LOC100818476 (PMR5N domain-containing protein), Glycine max [I1MER4]

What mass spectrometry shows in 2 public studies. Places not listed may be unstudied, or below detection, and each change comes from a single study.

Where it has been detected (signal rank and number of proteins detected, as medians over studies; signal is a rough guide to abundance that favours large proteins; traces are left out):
- leaf  #1300 of 1900 (1 study)
- root  #2600 of 5500 (1 study)

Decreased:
- roots including hypocotyl of 4-day-old soybean seedlings, flooding-tolerant mutant line | flooding (2 days) vs non-flooded, in mutant line | 2.4× (n=3)